# RAS p21 protein activator 2 (RASA2), Chlorocebus sabaeus

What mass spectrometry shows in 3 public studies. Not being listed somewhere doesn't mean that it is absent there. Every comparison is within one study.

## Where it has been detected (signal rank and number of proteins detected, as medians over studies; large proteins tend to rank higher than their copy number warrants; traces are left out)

• Vero E6 cells [rank 2900 of 5100 (2 studies, 2300 to 3500)]
• Vero E6 cells (Chlorocebus sabaeus with Severe acute respiratory syndrome coronavirus 2) [rank 3300 of 6100 (1 study)]
• COS-7 cells [rank 4800 of 7900 (1 study)]